**Dmel\CG5618 LP10922p, Drosophila melanogaster [Q9VPH6]**

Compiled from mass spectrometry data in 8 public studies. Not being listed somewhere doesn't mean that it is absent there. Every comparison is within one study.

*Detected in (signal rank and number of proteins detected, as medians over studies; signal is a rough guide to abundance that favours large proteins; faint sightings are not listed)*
  head | no. 1000 of 5300 (3 studies, 530 to 1100)
  midgut | no. 840 of 1400 (1 study)
  prepupa | no. 2100 of 6900 (1 study)
  larva | no. 2300 of 5100 (2 studies, 1700 to 2800)
  testis | no. 2400 of 5700 (1 study)

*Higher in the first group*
  germ-free vs conventionally reared, in whole Drosophila melanogaster flies: 3.6x (n=3)